Liver lipids of male C57BL/6J mice on a serine/glycine-free versus a complete high fat diet

Male C57BL/6J mice were fed a high fat diet either lacking or containing serine and glycine, with vehicle, for 24 weeks. Lipids from freeze-clamped liver were then measured by reversed-phase LC-MS in positive mode. When serine is scarce, serine palmitoyltransferase can condense palmitoyl-CoA with alanine instead. The products are 1-deoxysphingolipids, which lack the C1 hydroxyl and cannot be degraded by the usual route.

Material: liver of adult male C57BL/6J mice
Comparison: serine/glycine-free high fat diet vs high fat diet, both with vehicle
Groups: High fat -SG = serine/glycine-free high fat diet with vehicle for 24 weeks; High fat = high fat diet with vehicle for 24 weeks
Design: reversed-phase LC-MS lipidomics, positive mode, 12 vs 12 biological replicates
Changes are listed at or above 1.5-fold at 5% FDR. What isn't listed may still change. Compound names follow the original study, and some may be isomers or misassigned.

Of 89 compounds compared, 4 were higher and 4 lower in “High fat -SG” than in “High fat”.

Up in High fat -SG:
Metabolite	Factor	Replicates agreeing
Cer 18:0;O/24:0	2.6-fold	12/12
Cer 18:0;O/22:0	2.5-fold	12/12
Cer 18:0;O/20:0	2.2-fold	12/12
PE 38:3	1.6-fold	12/12

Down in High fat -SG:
Name	Factor	Replicates agreeing
DG 33:1	2.9-fold	12/12
DG 35:2	2.4-fold	12/12
DG 34:2	2.3-fold	12/12
Cer 18:1;O2/22:1	1.9-fold	12/12

The largest increases are in 1-deoxydihydroceramides carrying 20:0 to 24:0 acyl chains, which is the expected result of serine scarcity. Several diacylglycerols (DG 33:1, 35:2, 34:2) are lower.